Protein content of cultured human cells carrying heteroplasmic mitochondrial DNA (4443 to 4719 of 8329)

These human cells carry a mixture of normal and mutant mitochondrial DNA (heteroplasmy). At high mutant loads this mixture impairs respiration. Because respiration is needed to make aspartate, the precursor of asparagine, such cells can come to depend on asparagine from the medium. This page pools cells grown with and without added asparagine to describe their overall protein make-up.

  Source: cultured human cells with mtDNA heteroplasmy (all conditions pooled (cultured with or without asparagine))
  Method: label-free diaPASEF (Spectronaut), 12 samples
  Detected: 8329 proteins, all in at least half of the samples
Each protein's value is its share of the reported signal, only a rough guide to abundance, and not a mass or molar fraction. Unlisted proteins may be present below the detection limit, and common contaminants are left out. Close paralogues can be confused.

Gene	Protein id	Name	Share (ppm)	Found in
INSR	P06213	Insulin receptor	24	12/12
COG6	Q9Y2V7	Conserved oligomeric Golgi complex subunit 6	24	12/12
TBCA	O75347	Tubulin-specific chaperone A	24	12/12
BBX	Q8WY36	HMG box transcription factor BBX	24	12/12
TDP1	Q9NUW8	Tyrosyl-DNA phosphodiesterase 1	24	12/12
SAMD4A	Q9UPU9	Protein Smaug homolog 1	24	12/12
TMEM131	Q92545	Transmembrane protein 131	24	12/12
CETN2	P41208	Centrin-2	24	12/12
PAIP1	Q9H074	Polyadenylate-binding protein-interacting protein 1	24	12/12
FCF1	Q9Y324	rRNA-processing protein FCF1 homolog	24	12/12
ABHD6	Q9BV23	Monoacylglycerol lipase ABHD6	24	12/12
KMT2A	Q03164	Histone-lysine N-methyltransferase 2A	24	12/12
TAB1	Q15750	TGF-beta-activated kinase 1 and MAP3K7-binding protein 1	24	12/12
CCDC12	Q8WUD4	Coiled-coil domain-containing protein 12	24	12/12
TRIM26	Q12899	Tripartite motif-containing protein 26	24	12/12
RNF11	Q9Y3C5	RING finger protein 11	24	12/12
MED19	A0JLT2	Mediator of RNA polymerase II transcription subunit 19	24	12/12
TRMT5	Q32P41	tRNA (guanine(37)-N(1))-methyltransferase	24	12/12
NXT1	Q9UKK6	NTF2-related export protein 1	24	12/12
CENPC	Q03188	Centromere protein C	24	12/12
METTL1	Q9UBP6	tRNA (guanine-N(7)-)-methyltransferase	24	12/12
CNNM4	Q6P4Q7	Metal transporter CNNM4	24	12/12
WDR26	A0A499FIZ0	WD repeat domain 26	24	12/12
ISCU	Q9H1K1	Iron-sulfur cluster assembly enzyme ISCU	24	12/12
DPP3	Q9NY33	Dipeptidyl peptidase 3	24	12/12
ACKR3	P25106	Atypical chemokine receptor 3	24	12/12
SLC25A14	O95258	Brain mitochondrial carrier protein 1	24	12/12
ASL	P04424	Argininosuccinate lyase	24	12/12
PRDM10	Q9NQV6	PR domain zinc finger protein 10	24	12/12
MVD	P53602	Diphosphomevalonate decarboxylase	24	12/12
NUF2	Q9BZD4	Kinetochore protein Nuf2	24	12/12
SLC25A20	O43772	Mitochondrial carnitine/acylcarnitine carrier protein	24	12/12
CHAF1B	Q13112	Chromatin assembly factor 1 subunit B	24	12/12
ARMC1	Q9NVT9	Armadillo repeat-containing protein 1	24	12/12
ATXN1	P54253	Ataxin-1	24	12/12
A0A4D5RA83	A0A4D5RA83	Uncharacterized protein	24	12/12
EXT2	Q93063	Exostosin-2	24	12/12
USP47	Q96K76	Ubiquitin carboxyl-terminal hydrolase 47	24	12/12
VPS37A	Q8NEZ2	Vacuolar protein sorting-associated protein 37A	24	12/12
CTDP1	Q9Y5B0	RNA polymerase II subunit A C-terminal domain phosphatase	24	12/12
RUSC2	Q8N2Y8	AP-4 complex accessory subunit RUSC2	24	12/12
BTD	P43251	Biotinidase	24	12/12
MAP3K4	Q9Y6R4	Mitogen-activated protein kinase kinase kinase 4	24	12/12
MEA1	Q16626	Male-enhanced antigen 1	24	12/12
TOM1L2	Q6ZVM7	TOM1-like protein 2	24	12/12
EARS2	Q5JPH6	Nondiscriminating glutamyl-tRNA synthetase EARS2, mitochondrial	24	12/12
METTL13	Q8N6R0	eEF1A lysine and N-terminal methyltransferase	24	12/12
HMBS	P08397	Porphobilinogen deaminase	24	12/12
POLA1	P09884	DNA polymerase alpha catalytic subunit	24	12/12
CHPF	Q8IZ52	Chondroitin sulfate synthase 2	24	12/12
FAM234A	Q9H0X4	Protein FAM234A	24	12/12
LIN9	Q5TKA1	Protein lin-9 homolog	24	12/12
MBIP	B2RCV0	MAP3K12 binding inhibitory protein 1, isoform CRA_b	24	12/12
KIAA0319L	Q8IZA0	Dyslexia-associated protein KIAA0319-like protein	24	12/12
AP3M2	P53677	AP-3 complex subunit mu-2	24	12/12
RLF	Q13129	Zinc finger protein Rlf	24	12/12
TRAF2	Q12933	TNF receptor-associated factor 2	24	12/12
SLC37A4	O43826	Glucose-6-phosphate exchanger SLC37A4	24	12/12
SH3KBP1	Q96B97	SH3 domain-containing kinase-binding protein 1	24	12/12
TSSC4	Q9Y5U2	U5 small nuclear ribonucleoprotein TSSC4	24	12/12
SEC23B	Q15437	Protein transport protein Sec23B	24	12/12
CNNM3	Q8NE01	Metal transporter CNNM3	24	12/12
MED10	Q9BTT4	Mediator of RNA polymerase II transcription subunit 10	24	12/12
DIAPH3	Q9NSV4	Protein diaphanous homolog 3	24	12/12
ZEB2	O60315	Zinc finger E-box-binding homeobox 2	24	12/12
VAV2	P52735	Guanine nucleotide exchange factor VAV2	24	12/12
COG1	Q8WTW3	Conserved oligomeric Golgi complex subunit 1	24	12/12
PLGRKT	Q9HBL7	Plasminogen receptor (KT)	24	12/12
ATP11B	Q9Y2G3	Phospholipid-transporting ATPase IF	24	12/12
ARL2	P36404	ADP-ribosylation factor-like protein 2	24	12/12
GTF2E2	P29084	Transcription initiation factor IIE subunit beta	24	12/12
TSNAX	Q99598	Translin-associated protein X	24	12/12
DGAT1	O75907	Diacylglycerol O-acyltransferase 1	24	12/12
STK10	O94804	Serine/threonine-protein kinase 10	24	12/12
ATE1	O95260	Arginyl-tRNA--protein transferase 1	24	12/12
DMAC2	Q9NW81	Distal membrane-arm assembly complex protein 2	24	12/12
GALC	P54803	Galactocerebrosidase	24	12/12
NUDCD2	Q8WVJ2	NudC domain-containing protein 2	24	12/12
FNBP4	Q8N3X1	Formin-binding protein 4	24	12/12
B7Z6C9	B7Z6C9	Transmembrane 9 superfamily member	23	12/12
AS3MT	Q9HBK9	Arsenite methyltransferase	23	12/12
KIF13B	Q9NQT8	Kinesin-like protein KIF13B	23	12/12
RING1	Q06587	E3 ubiquitin-protein ligase RING1	23	12/12
NFIX	Q14938	Nuclear factor 1 X-type	23	12/12
HERC2	O95714	E3 ubiquitin-protein ligase HERC2	23	12/12
WDR45B	Q5MNZ6	WD repeat domain phosphoinositide-interacting protein 3	23	12/12
TSC1-PDGFRB	A0A0A7KU15	receptor protein-tyrosine kinase	23	12/12
TIMP2	P16035	Metalloproteinase inhibitor 2	23	12/12
AGL	P35573	Glycogen debranching enzyme	23	12/12
SELENOO	Q9BVL4	Protein adenylyltransferase SelO, mitochondrial	23	12/12
INTS2	A0A024QZ48	Integrator complex subunit 2, isoform CRA_a	23	12/12
CEP41	Q9BYV8	Centrosomal protein of 41 kDa	23	12/12
PPDPF	Q9H3Y8	Pancreatic progenitor cell differentiation and proliferation factor	23	12/12
TMEM223	A0PJW6	Transmembrane protein 223	23	12/12
TGFBR1	P36897	TGF-beta receptor type-1	23	12/12
PROCR	Q9UNN8	Endothelial protein C receptor	23	12/12
PHRF1	Q9P1Y6	PHD and RING finger domain-containing protein 1	23	12/12
FUT11	Q495W5	GDP-fucose protein O-fucosyltransferase 4	23	12/12
TIMM17A	Q99595	Mitochondrial import inner membrane translocase subunit Tim17-A	23	12/12
INO80E	Q8NBZ0	INO80 complex subunit E	23	12/12
ZFP91	Q96JP5	E3 ubiquitin-protein ligase ZFP91	23	12/12
CYTH3	O43739	Cytohesin-3	23	12/12
RPP25L	Q8N5L8	Ribonuclease P protein subunit p25-like protein	23	12/12
GAN	Q9H2C0	Gigaxonin	23	12/12
MLYCD	O95822	Malonyl-CoA decarboxylase, mitochondrial	23	12/12
NBEA	Q8NFP9	Neurobeachin	23	12/12
PIP5K1A	Q99755	Phosphatidylinositol 4-phosphate 5-kinase type-1 alpha	23	12/12
SGCB	Q16585	Beta-sarcoglycan	23	12/12
ZNF280D	Q6N043	Zinc finger protein 280D	23	12/12
PSMB8	P28062	Proteasome subunit beta type-8	23	12/12
LRCH1	Q9Y2L9	Leucine-rich repeat and calponin homology domain-containing protein 1	23	12/12
NRXN3	Q9HDB5	Neurexin-3-beta	23	12/12
MZT1	Q08AG7	Mitotic-spindle organizing protein 1	23	12/12
SLC44A1	Q8WWI5	Choline transporter-like protein 1	23	12/12
GPHN	Q9NQX3	Gephyrin	23	12/12
RIOK3	O14730	Serine/threonine-protein kinase RIO3	23	12/12
GRAMD1A	Q96CP6	Protein Aster-A	23	12/12
ZMYM2	Q9UBW7	Zinc finger MYM-type protein 2	23	12/12
DYNLT1	P63172	Dynein light chain Tctex-type 1	23	12/12
PPP4R3B	Q5MIZ7	Serine/threonine-protein phosphatase 4 regulatory subunit 3B	23	12/12
PDRG1	Q9NUG6	p53 and DNA damage-regulated protein 1	23	12/12
ARHGAP21	A0A805TBS0	Rho GTPase activating protein 21	23	12/12
MAPK14	Q16539	Mitogen-activated protein kinase 14	23	12/12
ADAMTS12	P58397	A disintegrin and metalloproteinase with thrombospondin motifs 12	23	12/12
ABRAXAS1	Q6UWZ7	BRCA1-A complex subunit Abraxas 1	23	12/12
MANEA	Q5SRI9	Glycoprotein endo-alpha-1,2-mannosidase	23	12/12
B4DZT3	B4DZT3	cDNA FLJ50934, highly similar to Lamin-B1	23	12/12
NUBP1	P53384	Cytosolic Fe-S cluster assembly factor NUBP1	23	12/12
SPTLC3	Q9NUV7	Serine palmitoyltransferase 3	23	12/12
BORCS6	Q96GS4	BLOC-1-related complex subunit 6	23	12/12
NEDD1	Q8NHV4	Protein NEDD1	23	12/12
BCL2L12	Q9HB09	Bcl-2-like protein 12	23	12/12
ASCC1	Q8N9N2	Activating signal cointegrator 1 complex subunit 1	23	12/12
CALCOCO2	Q13137	Calcium-binding and coiled-coil domain-containing protein 2	23	12/12
BIRC6	Q9NR09	Dual E2 ubiquitin-conjugating enzyme/E3 ubiquitin-protein ligase BIRC6	23	12/12
SFSWAP	Q12872	Splicing factor, suppressor of white-apricot homolog	23	12/12
PLAUR	Q03405	Urokinase plasminogen activator surface receptor	23	12/12
TMEM147	Q9BVK8	BOS complex subunit TMEM147	23	12/12
SNX14	A0A804HI30	Sorting nexin 14	23	12/12
HIRIP3	Q9BW71	HIRA-interacting protein 3	23	12/12
SAP130	Q9H0E3	Histone deacetylase complex subunit SAP130	23	12/12
EHBP1L1	Q8N3D4	EH domain-binding protein 1-like protein 1	23	12/12
THYN1	Q9P016	Thymocyte nuclear protein 1	23	12/12
BHLHE40	O14503	Class E basic helix-loop-helix protein 40	23	12/12
PPIF	P30405	Peptidyl-prolyl cis-trans isomerase F, mitochondrial	23	12/12
PPP6R1	Q9UPN7	Serine/threonine-protein phosphatase 6 regulatory subunit 1	23	12/12
SYNC	Q9H7C4	Syncoilin	23	12/12
GPR180	Q86V85	Integral membrane protein GPR180	23	12/12
GTF2H3	Q13889	General transcription factor IIH subunit 3	23	12/12
HOOK2	Q96ED9	Protein Hook homolog 2	23	12/12
RARRES2	Q99969	Retinoic acid receptor responder protein 2	23	12/12
GSTZ1	A0A0C4DFM0	maleylacetoacetate isomerase	23	12/12
SVIL	O95425	Supervillin	23	12/12
PRUNE1	Q86TP1	Exopolyphosphatase PRUNE1	23	12/12
CYBRD1	Q53TN4	Plasma membrane ascorbate-dependent reductase CYBRD1	23	12/12
WAC	Q9BTA9	WW domain-containing adapter protein with coiled-coil	23	12/12
POLR3F	Q9H1D9	DNA-directed RNA polymerase III subunit RPC6	23	12/12
NFYB	P25208	Nuclear transcription factor Y subunit beta	23	12/12
MORF4L2	Q15014	Mortality factor 4-like protein 2	23	12/12
YIPF6	Q96EC8	Protein YIPF6	23	12/12
BAG1	Q99933	BAG family molecular chaperone regulator 1	23	12/12
REPS1	Q96D71	RalBP1-associated Eps domain-containing protein 1	23	12/12
CDK5RAP1	Q96SZ6	Mitochondrial tRNA methylthiotransferase CDK5RAP1	23	12/12
CCDC43	Q96MW1	Coiled-coil domain-containing protein 43	23	12/12
RBM15B	Q8NDT2	Putative RNA-binding protein 15B	23	12/12
VPS33B	Q9H267	Vacuolar protein sorting-associated protein 33B	23	12/12
SNX12	Q9UMY4	Sorting nexin-12	23	12/12
NOL12	Q9UGY1	Nucleolar protein 12	23	12/12
PTPRA	P18433	Receptor-type tyrosine-protein phosphatase alpha	23	12/12
CRTC2	Q53ET0	CREB-regulated transcription coactivator 2	23	12/12
IRF2BP2	Q7Z5L9	Interferon regulatory factor 2-binding protein 2	23	12/12
PIAS2	O75928	E3 SUMO-protein ligase PIAS2	23	12/12
NSMCE4A	Q9NXX6	Non-structural maintenance of chromosomes element 4 homolog A	23	12/12
PSPH	P78330	Phosphoserine phosphatase	23	12/12
KANSL1	Q7Z3B3	KAT8 regulatory NSL complex subunit 1	22	12/12
ZCCHC3	Q9NUD5	Zinc finger CCHC domain-containing protein 3	22	12/12
GTPBP1	O00178	GTP-binding protein 1	22	12/12
NDUFB4	O95168	NADH dehydrogenase [ubiquinone] 1 beta subcomplex subunit 4	22	12/12
CPD	O75976	Carboxypeptidase D	22	12/12
GHDC	Q8N2G8	GH3 domain-containing protein	22	12/12
ZNF644	Q9H582	Zinc finger protein 644	22	12/12
INTS7	Q9NVH2	Integrator complex subunit 7	22	12/12
SMAP	O00193	Small acidic protein	22	12/12
SLC39A6	Q13433	Zinc transporter ZIP6	22	12/12
B4DJ63	B4DJ63	Serine hydroxymethyltransferase	22	12/12
ZNF148	Q9UQR1	Zinc finger protein 148	22	12/12
RASAL2	Q9UJF2	Ras GTPase-activating protein nGAP	22	12/12
YIPF4	Q9BSR8	Protein YIPF4	22	12/12
TNRC6B	Q9UPQ9	Trinucleotide repeat-containing gene 6B protein	22	12/12
EI24	O14681	Etoposide-induced protein 2.4 homolog	22	12/12
NUDCD3	Q8IVD9	NudC domain-containing protein 3	22	12/12
A0A1W2PRB8	A0A1W2PRB8	Cofactor required for Sp1 transcriptional activation subunit 6	22	12/12
LSM14B	Q9BX40	Protein LSM14 homolog B	22	12/12
C1orf43	Q9BWL3	Protein C1orf43	22	12/12
TTC27	Q6P3X3	Tetratricopeptide repeat protein 27	22	12/12
NUDT4	Q9NZJ9	Diphosphoinositol polyphosphate phosphohydrolase 2	22	12/12
LYSMD3	Q7Z3D4	LysM and putative peptidoglycan-binding domain-containing protein 3	22	12/12
B3KM41	B3KM41	cDNA FLJ10186 fis, clone HEMBA1004534, highly similar to Filamin-C	22	11/12
PTPN11	Q06124	Tyrosine-protein phosphatase non-receptor type 11	22	12/12
MTERF3	Q96E29	Transcription termination factor 3, mitochondrial	22	12/12
DDX19A	Q9NUU7	ATP-dependent RNA helicase DDX19A	22	12/12
VPS52	Q8N1B4	Vacuolar protein sorting-associated protein 52 homolog	22	12/12
CEP43	O95684	Centrosomal protein 43	22	12/12
MYO1D	O94832	Unconventional myosin-Id	22	12/12
BMP1	P13497	Bone morphogenetic protein 1	22	12/12
PPP2R1B	P30154	Serine/threonine-protein phosphatase 2A 65 kDa regulatory subunit A beta isoform	22	12/12
ARID2	Q68CP9	AT-rich interactive domain-containing protein 2	22	12/12
IPO11	Q9UI26	Importin-11	22	12/12
SGCE	A0A2R8Y4E3	Sarcoglycan epsilon isoform 1	22	12/12
NPTXR	O95502	Neuronal pentraxin receptor	22	12/12
TRIM24	O15164	Transcription intermediary factor 1-alpha	22	12/12
CZIB	Q9NWV4	CXXC motif containing zinc binding protein	22	12/12
PC	P11498	Pyruvate carboxylase, mitochondrial	22	12/12
TARBP2	Q15633	RISC-loading complex subunit TARBP2	22	12/12
IGSF8	Q969P0	Immunoglobulin superfamily member 8	22	12/12
SLC25A16	P16260	Solute carrier family 25 member 16	22	12/12
RBM47	A0AV96	RNA-binding protein 47	22	12/12
TRAPPC1	Q9Y5R8	Trafficking protein particle complex subunit 1	22	12/12
VPS50	Q96JG6	Syndetin	22	12/12
CHTF18	Q8WVB6	Chromosome transmission fidelity protein 18 homolog	22	12/12
SMARCAD1	Q9H4L7	SWI/SNF-related matrix-associated actin-dependent regulator of chromatin subfamily A containing DEAD/H box 1	22	12/12
SGTB	Q96EQ0	Small glutamine-rich tetratricopeptide repeat-containing protein beta	22	12/12
FITM2	Q8N6M3	Acyl-coenzyme A diphosphatase FITM2	22	12/12
NCAPG2	Q86XI2	Condensin-2 complex subunit G2	22	12/12
B3KW14	B3KW14	cDNA FLJ41876 fis, clone OCBBF2020343, highly similar to Homo sapiens PQ loop repeat containing 1 (PQLC1), mRNA	22	12/12
MRPL54	Q6P161	Large ribosomal subunit protein mL54	22	12/12
NOL10	Q9BSC4	Nucleolar protein 10	22	12/12
ABCB8	Q9NUT2	Mitochondrial potassium channel ATP-binding subunit	22	12/12
GSS	P48637	Glutathione synthetase	22	12/12
UBA5	Q9GZZ9	Ubiquitin-like modifier-activating enzyme 5	22	12/12
ACAD11	Q709F0	Acyl-CoA dehydrogenase family member 11	22	12/12
MMADHC	Q9H3L0	Cobalamin trafficking protein CblD	22	12/12
CCNL2	Q96S94	Cyclin-L2	22	12/12
NDUFAF7	Q7L592	Protein arginine methyltransferase NDUFAF7, mitochondrial	22	12/12
HABP4	Q5JVS0	Intracellular hyaluronan-binding protein 4	22	12/12
LLPH	Q9BRT6	Protein LLP homolog	22	12/12
HELZ	P42694	Probable helicase with zinc finger domain	22	12/12
TDRD3	Q9H7E2	Tudor domain-containing protein 3	22	12/12
TNK2	Q07912	Activated CDC42 kinase 1	22	12/12
RABGAP1L	A0A804HKD7	RAB GTPase activating protein 1 like	22	12/12
RCE1	Q9Y256	CAAX prenyl protease 2	22	12/12
PECR	Q9BY49	Peroxisomal trans-2-enoyl-CoA reductase	22	12/12
MARCKS	P29966	Myristoylated alanine-rich C-kinase substrate	22	12/12
COPZ2	Q9P299	Coatomer subunit zeta-2	22	12/12
TRAPPC5	Q8IUR0	Trafficking protein particle complex subunit 5	22	12/12
FLAD1	Q8NFF5	FAD synthase	22	12/12
ISCA1	Q9BUE6	Iron-sulfur cluster assembly 1 homolog, mitochondrial	22	12/12
AHCYL2	Q96HN2	Adenosylhomocysteinase 3	22	12/12
AAGAB	Q6PD74	Alpha- and gamma-adaptin-binding protein p34	22	12/12
GGA2	Q9UJY4	ADP-ribosylation factor-binding protein GGA2	22	12/12
ITFG1	Q8TB96	T-cell immunomodulatory protein	22	12/12
BLTP1	Q2LD37	Bridge-like lipid transfer protein family member 1	22	12/12
PUS7	Q96PZ0	Pseudouridylate synthase 7 homolog	22	12/12
ITGB4	P16144	Integrin beta-4	22	12/12
GNPTG	Q9UJJ9	N-acetylglucosamine-1-phosphotransferase subunit gamma	22	12/12
SPC24	Q8NBT2	Kinetochore protein Spc24	22	12/12
HSD17B7	P56937	3-keto-steroid reductase/17-beta-hydroxysteroid dehydrogenase 7	22	12/12
TSPAN4	O14817	Tetraspanin-4	22	12/12
UNG	Q6FHS8	Uracil-DNA glycosylase	22	12/12
POLR2L	P62875	DNA-directed RNA polymerases I, II, and III subunit RPABC5	22	12/12
SPC25	Q9HBM1	Kinetochore protein Spc25	22	12/12
OCC1	Q8TAD7	Overexpressed in colon carcinoma 1 protein	22	12/12
MRPL32	Q9BYC8	Large ribosomal subunit protein bL32m	22	12/12
RNPEPL1	Q9HAU8	Aminopeptidase RNPEPL1	22	12/12
PDE6D	O43924	Retinal rod rhodopsin-sensitive cGMP 3',5'-cyclic phosphodiesterase subunit delta	22	12/12
ZCCHC17	Q9NP64	Zinc finger CCHC domain-containing protein 17	22	12/12
PDCD2	Q16342	Programmed cell death protein 2	22	12/12
ZNF579	Q8NAF0	Zinc finger protein 579	22	12/12
STRIP2	Q9ULQ0	Striatin-interacting protein 2	22	12/12
MEF2D	Q14814	Myocyte-specific enhancer factor 2D	22	12/12
TAF7	Q15545	Transcription initiation factor TFIID subunit 7	22	12/12
C2CD2	Q9Y426	C2 domain-containing protein 2	22	12/12
CENPI	Q92674	Centromere protein I	22	12/12
KIAA1143	Q96AT1	Uncharacterized protein KIAA1143	22	12/12
PRSS12	P56730	Neurotrypsin	22	12/12
HEATR5A	Q86XA9	HEAT repeat-containing protein 5A	22	12/12
CLCN7	P51798	H(+)/Cl(-) exchange transporter 7	22	12/12